yrkA, UPF0053 protein YrkA in Bacillus subtilis

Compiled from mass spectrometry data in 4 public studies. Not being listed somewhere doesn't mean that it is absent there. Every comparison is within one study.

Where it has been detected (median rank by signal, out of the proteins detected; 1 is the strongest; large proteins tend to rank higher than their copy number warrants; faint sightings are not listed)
* spores — #760 of 1800 (1 study)
* cultured cells — #910 of 1900 (2 studies, 750 to 1100)

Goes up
* Bacillus subtilis PY79 wild-type cells | 3% ethanol (60 min) vs untreated | 1.6× (n=3)

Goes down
* crude membrane fraction of Bacillus subtilis 168 carrying pRAG3::isaA grown in LB medium | subtilin-induced IsaA production (2 h) vs non-induced | quantified only in non-induced (n=3)